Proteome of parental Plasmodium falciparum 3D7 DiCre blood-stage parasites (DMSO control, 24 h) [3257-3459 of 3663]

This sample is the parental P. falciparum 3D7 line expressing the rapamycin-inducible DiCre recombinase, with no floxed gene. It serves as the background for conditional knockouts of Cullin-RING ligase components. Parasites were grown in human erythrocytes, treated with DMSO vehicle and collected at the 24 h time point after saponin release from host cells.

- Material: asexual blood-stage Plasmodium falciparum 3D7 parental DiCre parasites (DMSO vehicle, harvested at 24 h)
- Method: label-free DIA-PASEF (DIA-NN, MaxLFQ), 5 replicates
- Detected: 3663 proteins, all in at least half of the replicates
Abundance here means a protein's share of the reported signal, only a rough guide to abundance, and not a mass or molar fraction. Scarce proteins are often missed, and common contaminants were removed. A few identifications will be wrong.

gene	protein_id	protein_name	abundance (ppm)	found_in
PF3D7_0820400	Q8IB39	RAP domain-containing protein	9.1	5/5
PF3D7_1341500	A0A5K1K8W3	Inner membrane complex suture component, putative	9	5/5
PF3D7_0721200	Q8IBN9	Uncharacterized protein	9	5/5
PF3D7_1402800	Q8IM62	Uncharacterized protein	9	5/5
PF3D7_1210700	Q8I5U2	Uncharacterized protein	8.9	4/5
PF3D7_0209600	O96181	Transporter, putative	8.9	5/5
PF3D7_0422600	Q8IFP0	Uncharacterized protein	8.9	5/5
PF3D7_0828100	A0A5K1K8A0	Uncharacterized protein	8.9	4/5
PF3D7_1427000	Q8ILJ4	Trigger factor C-terminal domain-containing protein	8.9	5/5
PF3D7_1330500	Q8IE21	CTLH domain-containing protein, putative	8.9	5/5
PF3D7_1005000	Q8I716	methionine--tRNA ligase	8.8	5/5
PF3D7_0801900	C0H4R0	Lysine-specific histone demethylase, putative	8.8	3/5
PF3D7_0615500	C6KSZ6	Cyclin-dependent kinase 2 homolog	8.8	4/5
PF3D7_0619800	C6KT38	Uncharacterized protein	8.8	5/5
PF3D7_1313600	Q8IEH7	Clu domain-containing protein	8.8	5/5
PF3D7_0728600	Q8IBH2	RING zinc finger protein, putative	8.7	5/5
PF3D7_1009300	Q8IJV2	Uncharacterized protein	8.7	5/5
PF3D7_0518700	Q8I3S3	mRNA-binding protein PUF1	8.7	5/5
PF3D7_0902300	Q8I3C5	non-specific serine/threonine protein kinase	8.7	4/5
PF3D7_0830900	Q8IBD5	Plasmodium RESA N-terminal domain-containing protein	8.7	5/5
PF3D7_0414100	Q8I1U6	Uncharacterized protein	8.7	5/5
PF3D7_1442800	Q8IL43	Elongation factor Ts, mitochondrial	8.7	5/5
PF3D7_0632700	C6KTF8	Rifin	8.7	5/5
PF3D7_1032400	Q8IJ83	Phosphatidylinositol N-acetylglucosaminyltransferase subunit A, putative	8.7	5/5
PF3D7_0424700	Q8IFL9	Serine/threonine protein kinase, FIKK family	8.6	5/5
PF3D7_1456200	Q8IKR7	t-SNARE coiled-coil homology domain-containing protein	8.6	5/5
PF3D7_0613600	C6KSX8	Uncharacterized protein	8.6	5/5
PF3D7_1119700	Q8IIH0	Uncharacterized protein	8.5	5/5
PF3D7_1023400	Q8IJH1	HORMA domain protein, putative	8.5	5/5
PF3D7_0805400	C0H4R5	N-acetyltransferase, GNAT family, putative	8.5	5/5
PF3D7_1036600.1	Q8IJ42	Uncharacterized protein	8.5	5/5
PF3D7_0103500	B9ZSI1	Uncharacterized protein	8.5	5/5
IspF	P62368	2-C-methyl-D-erythritol 2,4-cyclodiphosphate synthase, apicoplast	8.5	5/5
PF3D7_0521200	C0H4F4	Uncharacterized protein	8.5	5/5
PF3D7_1462400	Q8IKL0	Uncharacterized protein	8.5	5/5
PF3D7_0403800	Q8I1Z1	Alpha/beta hydrolase, putative	8.5	5/5
PF3D7_1149600	Q8IHM7	DnaJ protein, putative	8.4	5/5
PF3D7_1431100	Q8ILF4	PhIL1 interacting protein PIP2	8.4	4/5
PF3D7_0415100	Q8I1T7	25S rRNA (uridine-N(3))-methyltransferase BMT5-like domain-containing protein	8.4	4/5
PF3D7_0113700	Q8I2E1	Heat shock protein 40, type II	8.4	3/5
PF3D7_1204700	Q8I5Z8	Uncharacterized protein	8.4	5/5
PF3D7_1366000	Q8ID49	Uncharacterized protein	8.3	5/5
PF3D7_1366700	Q8ID41	Uncharacterized protein	8.3	4/5
PF3D7_0415800	Q8I1S9	RING zinc finger protein, putative	8.3	4/5
PF3D7_0726600	Q8IBJ0	Uncharacterized protein	8.3	5/5
PF3D7_1308800	C0H5A8	Tyrosine recombinase	8.3	5/5
PF3D7_0302600	O77308	ABC transporter B family member 4, putative	8.3	5/5
PF3D7_0217400	A0A143ZYK0	Uncharacterized protein	8.3	5/5
PF3D7_1004900	Q8IJY8	Uncharacterized protein	8.2	5/5
PF3D7_1340100	A0A5K1K8M9	Ribosomal RNA-processing protein 42	8.2	5/5
PF3D7_1214600	Q8I5R0	Adrenodoxin-type ferredoxin, putative	8.2	4/5
PF3D7_0508100	Q8I422	SET domain protein, putative	8.2	5/5
PF3D7_1120900	Q8IIF8	Heat shock factor-binding protein 1	8.1	5/5
HO	Q8IJS6	Divergent heme oxygenase-like protein	8.1	5/5
PF3D7_0907500	Q8I376	Stripes inner membrane complex protein	8.1	5/5
PF3D7_0713600	A0A146M1R1	Mitochondrial ribosomal protein S5, putative	8.1	5/5
PF3D7_0307600	O97254	Uncharacterized protein	8.1	4/5
PF3D7_0925400	Q8I2Q4	Serine/threonine-protein phosphatase	8.1	4/5
PF3D7_1313400	Q8IEH9	ATP-dependent RNA helicase	8.1	4/5
PF3D7_1029800	Q8IJA7	Heptatricopeptide repeat and RAP domain-containing protein, putative	8.1	5/5
PF3D7_1324300	Q8IE74	Uncharacterized protein	8	5/5
PF3D7_0103600	Q8I2A4	ATP-dependent RNA helicase	8	5/5
PF3D7_0921300	Q8I2U0	RAP domain-containing protein	8	5/5
PF3D7_0827500	C0H4Y5	Ribosomal protein L21, apicoplast, putative	8	4/5
PF3D7_0907100	Q8I380	Telomere length regulation protein conserved domain-containing protein	7.9	5/5
PF3D7_0932600	Q8I2J0	Apicoplast ribosomal protein S6, putative	7.9	3/5
PF3D7_0603800	C6KSN6	Centrosomal protein CEP76, putative	7.9	4/5
PF3D7_1141400	Q8IHV1	Phosphatidylinositol N-acetylglucosaminyltransferase subunit H, putative	7.9	4/5
PF3D7_1126300.1	A0A143ZZE4	DnaJ protein, putative	7.9	5/5
PF3D7_1106600	Q8IIT7	DEAD/DEAH box helicase, putative	7.8	5/5
PF3D7_1468400	A0A144A3J8	Zinc finger protein, putative	7.8	5/5
PF3D7_0920200	Q8I2V1	NudC domain-containing protein 1	7.7	5/5
PF3D7_0301900	O97333	Uncharacterized protein	7.7	5/5
PF3D7_0209700	O96182	RING zinc finger protein, putative	7.7	5/5
PF3D7_0406800	Q8I1W3	Ribosomal protein L25, putative	7.7	5/5
PF3D7_0411300	Q9U0H5	Uncharacterized protein	7.7	5/5
PF3D7_1361500.1	C0H5J8	PH domain-containing protein, putative	7.7	4/5
PF3D7_1312000	Q8I6Z9	Malonyl CoA-acyl carrier protein transacylase	7.7	5/5
PF3D7_1344000	C0H5G8	Aminomethyltransferase, putative	7.6	5/5
PF3D7_0722300	Q8IBN0	Ubiquitin carboxyl-terminal hydrolase, putative	7.6	5/5
PF3D7_1334300	Q8IDY5	MSP7-like protein	7.6	5/5
PF3D7_0827100	Q8IBA3	Translation initiation factor IF-2, putative	7.6	4/5
PF3D7_1339800	Q8IDT7	Mitotic-spindle organizing protein 1, putative	7.6	4/5
PF3D7_0902200	C0H514	non-specific serine/threonine protein kinase	7.6	5/5
PF3D7_0903600.1	A0A143ZVB6	Uncharacterized protein	7.6	5/5
PF3D7_0521500	Q8I3P7	Ribosomal large subunit pseudouridylate synthase, putative	7.6	5/5
PF3D7_1207900	A0A143ZZG4	RAP domain-containing protein	7.6	5/5
MIT1	Q8IIG4	Mitochondrial inner membrane magnesium transporter MIT1	7.6	4/5
PF3D7_0916000	Q8I2Z2	Major facilitator superfamily domain-containing protein, putative	7.5	4/5
PF3D7_0728400.1	Q8IBH3	FAD assembly factor SdhE	7.5	4/5
PF3D7_1317200	Q8IEE4	AP2 domain transcription factor AP2-FG, putative	7.5	5/5
eIK1	Q8IL26	Eukaryotic translation initiation factor 2-alpha kinase 1	7.5	5/5
PF14_0089	Q8IM04	Uncharacterized protein PF3D7_1409200	7.5	5/5
PF3D7_1409100	Q8IM05	Aldo-keto reductase, putative	7.5	5/5
PF3D7_1102900	Q8IIX2	Plasmodium RESA N-terminal domain-containing protein	7.5	5/5
PF3D7_0619300	C6KT33	Uncharacterized protein	7.4	5/5
PF3D7_0928800	Q8I0W2	Serine/threonine protein kinase, putative	7.4	3/5
PF3D7_1460900.2	A0A144A524	Apicoplast ribosomal protein S10, putative	7.4	5/5
PF3D7_1435300	Q8ILB1	glutamate synthase (NADH)	7.4	5/5
PF3D7_0820100	C0H4W4	RNA-binding protein, putative	7.4	4/5
PF3D7_0926900	Q8I2P0	Replication termination factor, putative	7.4	5/5
PF3D7_1221500	Q8I5J8	Heptatricopeptide repeat-containing protein, putative	7.4	5/5
PF3D7_1461100	Q8IKM1	Uncharacterized protein	7.4	4/5
PF3D7_0935600	Q8I2G4	Gametocytogenesis-implicated protein	7.3	5/5
PF3D7_1241300	Q8I516	Ribosome-binding factor A, putative	7.3	5/5
PF3D7_0605500	C6KSQ3	Cyclin dependent kinase binding protein, putative	7.3	4/5
PF3D7_0308700	O77326	Uncharacterized protein	7.3	5/5
PF3D7_1238900	Q8I534	Protein kinase 2	7.3	5/5
PF3D7_0924600	Q8I2R1	Uncharacterized protein	7.3	3/5
PF3D7_0602300	C6KSM3	Liver merozoite formation protein, putative	7.3	5/5
PF3D7_0908100	C0H525	Apicoplast integral membrane protein, putative	7.2	4/5
PF3D7_0826400	Q8IB97	Alkyl transferase	7.2	5/5
PF3D7_1309800	Q8IEL7	Myb-like domain-containing protein	7.2	5/5
PF3D7_1310100	Q8IEL4	Uncharacterized protein	7.2	5/5
PF3D7_0515200	Q8I3V6	Uncharacterized protein	7.1	3/5
PF3D7_0814100	C0H4U6	Uncharacterized protein	7.1	4/5
PF3D7_0723700	Q8IBL6	Metallo-hydrolase/oxidoreductase, putative	7.1	5/5
PF3D7_1204600	Q8I5Z9	Cytidine deaminase, putative	7.1	4/5
PF3D7_1224200	Q8I5H5	BRO1 domain-containing protein, putative	7.1	5/5
PF3D7_1106300	A0A143ZZN7	Exonuclease, putative	7.1	5/5
PF3D7_1327500	A0A5K1K9F0	Uncharacterized protein	7.1	5/5
PF3D7_1024700	Q8IJF7	Uncharacterized protein	7.1	5/5
PF3D7_0513400	C0H4D6	GTP-binding protein, putative	7.1	4/5
PF3D7_0523600	A0A5K1K8Q3	GINS subunit domain-containing protein	7.1	5/5
PF3D7_1475000	Q8IK88	Mediator of RNA polymerase II transcription subunit 31	7.1	5/5
PF3D7_1444400	Q8IL27	Uncharacterized protein	7.1	3/5
PF3D7_1363000	A0A5K1K998	Uncharacterized protein	7.1	5/5
PF3D7_0905500	Q8I394	Uncharacterized protein	7	5/5
PF3D7_1434400	Q8ILC0	Uncharacterized protein	7	5/5
PF3D7_0323200	O97300	Uncharacterized protein	7	5/5
PF3D7_0813700	Q8IAX3	ABC transporter F family member 1	7	5/5
PF3D7_1415600	Q8ILU0	Uncharacterized protein	7	5/5
PF3D7_1037000	A0A143ZYZ7	DNA-directed DNA polymerase	7	4/5
PF3D7_1008200	Q8IJW1	Endonuclease, putative	7	5/5
PF3D7_0219700	O96272	Plasmodium RESA N-terminal domain-containing protein	7	5/5
PF3D7_0931200	C0Z3M5	Selenoprotein	6.9	4/5
PF3D7_0109300	Q8I251	Elongation of fatty acids protein	6.9	5/5
PF3D7_0525500	A0A5K1K8K0	WD repeat-containing protein, putative	6.9	4/5
PF3D7_1441300	Q8IL57	Serine/threonine protein kinase, putative	6.9	4/5
PF3D7_1106400	Q8IIT9	Uncharacterized protein	6.9	5/5
RIPR	O97302	Rh5-interacting protein	6.9	4/5
PF3D7_1233700	Q8I585	Homocysteine S-methyltransferase, putative	6.9	5/5
PF3D7_1137500	Q8IHZ0	Apicoplast ribosomal protein S14p/S29e, putative	6.9	4/5
PF3D7_1426600	Q8ILJ8	Uncharacterized protein	6.8	5/5
PF3D7_0806100	A0A143ZXM1	Uncharacterized protein	6.8	5/5
PF3D7_0920600	Q8I2U7	Heptatricopeptide repeat-containing protein	6.8	5/5
PF3D7_1337900	A0A5K1K8U7	Uncharacterized protein	6.8	5/5
PF3D7_0521800	C0H4F6	AFG1-like ATPase, putative	6.8	5/5
PF3D7_1319700	Q8IEB9	Protein phosphatase PP2A regulatory subunit A, putative	6.8	5/5
PF3D7_0508500	Q8I418	Guanidine nucleotide exchange factor	6.8	3/5
PF3D7_0931500	C0H580	Uncharacterized protein	6.8	4/5
PF3D7_0820800	Q8IB42	Uncharacterized protein	6.7	5/5
PF3D7_0614100	C0H4H5	Uncharacterized protein	6.7	5/5
PF3D7_1249600	A0A144A0U1	Leucine-rich repeat protein	6.7	4/5
PF3D7_1239300	Q8I530	Uncharacterized protein	6.6	5/5
PF3D7_1217700	Q8I5N1	Uncharacterized protein	6.6	5/5
PF3D7_0731200	Q8IBF0	Uncharacterized protein	6.6	3/5
PF3D7_1464400	Q8IKJ3	Zinc finger protein, putative	6.6	5/5
PF3D7_0313200	O77340	Uncharacterized protein	6.6	5/5
PF3D7_1333900	A0A5K1K9F2	DNA2/NAM7 helicase-like C-terminal domain-containing protein	6.6	5/5
PF3D7_0529700	Q8I3H1	Heptatricopeptide repeat-containing protein, putative	6.6	5/5
PF3D7_0618800	C6KT28	Heptatricopeptide repeat-containing protein, putative	6.6	3/5
PF3D7_1221700	Q8I5J6	FbpA domain protein, putative	6.6	5/5
PF3D7_1456100	Q8IKR8	Serine hydroxymethyltransferase	6.6	5/5
PF3D7_1435800	Q8ILA6	GTPase Era, putative	6.5	4/5
PF3D7_1417300	Q8ILS3	Cysteine protease ATG4, putative	6.5	4/5
PF3D7_1117600.1	Q8IIJ1	Peptidyl-tRNA hydrolase ICT1	6.5	5/5
PF3D7_1335800	Q8IDX2	Uncharacterized protein	6.5	5/5
PF3D7_1409700	A0A144A3L0	Uncharacterized protein	6.5	5/5
PF3D7_1406900	Q8IM25	Radical SAM protein, putative	6.5	5/5
PF3D7_1469500	Q8IKE2	Uncharacterized protein	6.4	4/5
PF3D7_1002800	Q8IK08	DnaJ protein, putative	6.4	5/5
PF3D7_1227300	Q8I5E5	Uncharacterized protein	6.4	5/5
PF3D7_1429500	Q8ILG9	Diphthamide biosynthesis protein 2, putative	6.4	5/5
rpoB	P21421	DNA-directed RNA polymerase subunit beta	6.4	5/5
PF3D7_1034200	Q8IJ68	Ribosomal protein L27, putative	6.3	4/5
PF3D7_0924500	C0H557	Uncharacterized protein	6.3	4/5
PF3D7_1471300	Q8IKC6	RAP protein, putative	6.3	4/5
PF3D7_1459100	Q8IKP0	GTP-binding protein, putative	6.3	5/5
PF3D7_0420200	Q8I1N7	Holo-[acyl-carrier-protein] synthase, putative	6.2	5/5
PF3D7_1447100	Q8IL01	Uncharacterized protein	6.2	4/5
PF3D7_1446400	Q8IL09	Pyruvate dehydrogenase E1 component subunit beta	6.2	4/5
PF3D7_1243900	Q8I4Z1	C2 domain-containing protein	6.2	4/5
PF3D7_1217300	A0A144A297	GTPase Der	6.2	5/5
PF3D7_0908700	Q8I0W4	tRNA pseudouridine synthase	6.2	5/5
PF3D7_0710900	Q8IBY1	50S ribosomal protein L1, mitochondrial, putative	6.1	5/5
PF3D7_0208300	O96170	Uncharacterized protein	6.1	5/5
PF3D7_0934000	Q8I2H8	histidine--tRNA ligase	6.1	5/5
PF3D7_0926800	Q8I2P1	Coiled-coil domain-containing protein 52	6.1	5/5
PF3D7_0314200	A0A143ZV68	Uncharacterized protein	6.1	4/5
PF3D7_0206200	O96156	Pantothenate transporter	6.1	5/5
PF3D7_1110600	Q8IIQ5	Mitochondrial ribosomal protein L11, putative	6	4/5
PF3D7_1450800	Q8IKW8	Uncharacterized protein	6	5/5
PF3D7_1113500	Q8IIM7	GTP-binding protein, putative	6	5/5
PF3D7_1373400	C0H5N9	Rifin	6	4/5
PF3D7_1252300	Q8I4R3	Uncharacterized protein	6	5/5
PF3D7_1143100	Q8IHT5	AP2 domain transcription factor AP2-O, putative	6	5/5
PF3D7_0708700	Q8IC02	Cg8 protein	6	3/5
PF3D7_1474700	Q8IK91	Protein kinase, putative	6	5/5
PF3D7_0620100	C6KT41	ATP synthase-associated protein, putative	5.9	3/5
PF3D7_0611200	C6KSV7	AP2 domain transcription factor, putative	5.9	5/5
PF3D7_0203600	O96137	Uncharacterized protein	5.8	5/5
PF3D7_1433800	Q8ILC5	Uncharacterized protein	5.8	4/5